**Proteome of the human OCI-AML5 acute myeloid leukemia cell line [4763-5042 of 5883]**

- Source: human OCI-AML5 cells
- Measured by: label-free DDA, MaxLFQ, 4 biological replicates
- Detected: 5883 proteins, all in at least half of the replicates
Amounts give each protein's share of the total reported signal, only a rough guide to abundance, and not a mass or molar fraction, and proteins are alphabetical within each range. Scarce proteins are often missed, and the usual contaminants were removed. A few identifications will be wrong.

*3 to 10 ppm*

- ACADS
- ADAP1
- ADGRE2
- AGAP3
- AGO1
- AIDA
- ALG13
- ALG2
- ALG3
- ANKRD52
- ANXA3
- AP1G2
- AP5Z1
- ARHGAP18
- ARK2N
- ARL11
- ARL14EP
- ARL2BP
- ATE1
- ATG9A
- ATP11B
- B3GALT6
- B3GAT3
- BANP
- BAP1
- BCL7C
- BLOC1S4
- BLTP2
- BORCS5
- BSDC1
- C1orf174
- C3orf38
- CAAP1
- CANT1
- CAPN12
- CARNMT1
- CBFA2T3
- CBX8
- CCDC117
- CCDC59
- CD101
- CD46
- CD93
- CDCA7
- CDCA7L
- CHMP3
- CHPF2
- CHUK
- CLIC6
- CMC2
- CMTR1
- CNPY4
- CNST
- COG8
- COMMD3
- COMMD6
- COMMD7
- COX8A
- CRBN
- CRCP
- CRELD2
- CRTC2
- CTBS
- CTU2
- CUEDC2
- CXCR2
- DAB2
- DDX19B
- DHX57
- DIS3L
- DNAJC15
- DPCD
- DPH1
- DROSHA
- DSCC1
- DUS1L
- DUS2
- DVL2
- DYM
- E2F4
- EI24
- ELMO2
- EMC4
- ENAH
- EPS8
- ERC1
- ERI3
- FAM118B
- FAM120B
- FARS2
- FYCO1
- GALT
- GBP1
- GCAT
- GCOM1
- GFER
- GINS2
- GLTP
- GMEB1
- GUF1
- GXYLT1
- HAUS3
- HERC1
- HIF1AN
- HLA-E
- HYCC1
- IGSF1
- ING5
- IRAK1
- ISCA2
- KAT6A
- KDM2B
- KDM4A
- KIF1B
- KLC4
- KLF13
- KNL1
- KNSTRN
- L3HYPDH
- LCMT1
- LENG8
- LIAT1
- LLGL1
- MAN2B2
- MAP1LC3B/MAP1LC3B2
- MAPK8/MAPK10
- MAPK9
- MARK3
- MBD1
- MCRIP2
- MED6
- MED9
- MELTF
- MGA
- MICALL1
- MID1IP1
- MIS18A
- MLC1
- MLST8
- MOB3A
- MOCS3
- MPC2
- MRFAP1
- MTFR1L
- MTMR14
- MTMR9
- MVK
- NAA30
- NADK
- NAGLU
- NARF
- NCAPH2
- NCBP2AS2
- NCK2
- NDOR1
- NECTIN2
- NEDD4
- NEK6
- NEU3
- NF2
- NFX1
- NHEJ1
- NKAP
- NME6
- NME7
- NOCT
- NOPCHAP1
- NQO1
- NSL1
- NSMCE1
- NSMCE4A
- NT5C3A
- NTHL1
- NUFIP1
- NUP42
- ODF2
- ODR4
- PARP2
- PCBD2
- PCYOX1L
- PDE4DIP
- PHACTR2
- PHF20L1
- PHLPP1
- PI4K2A
- PIP4P1
- PLS1
- PMS1
- POGK
- POLE2
- POLG2
- POMK
- POP4
- PPP1R12C
- PRAG1
- PRAM1
- PRRC2B
- PRSS21
- PUS3
- QRSL1
- RAB11FIP5
- RAB37
- RABEPK
- RAD51AP1
- RANBP10
- RAP2C
- RBL1
- RBM45
- RCHY1
- RCOR3
- RNF170
- RNF31
- RPAP2
- RPP21
- RRN3
- RXRA
- RYBP
- S1PR4
- SBF1
- SCRN2
- SDR39U1
- SELENOT
- SFT2D2
- SLC12A7
- SLC12A9
- SLC19A1
- SLC25A32
- SMG8
- SMIM20
- SNRNP27
- SOWAHD
- SPPL2A
- SPRYD4
- SQLE
- SSBP3
- STARD3NL
- STARD7
- STK17B
- STX3
- TAX1BP1
- TBP/TBPL2
- TENT4B
- TES
- THAP12
- THG1L
- TMEM160
- TMEM167A
- TMEM38B
- TMEM87B
- TMPPE
- TOMM6
- TPM1
- TRADD
- TRAF6
- TRAPPC2L
- TREX1
- TRIM11
- TRIM38
- TRUB1
- TTBK1
- TTC33
- TUBGCP6
- UCKL1
- USP11
- VEZF1
- VGLL4
- VPS26C
- VPS50
- WASHC3
- WDR47
- WDSUB1
- WWP2
- ZCCHC17
- ZCCHC9
- ZDHHC13
- ZMYND11
- ZNF280C
- ZNF318
- ZNF512B
- ZNF800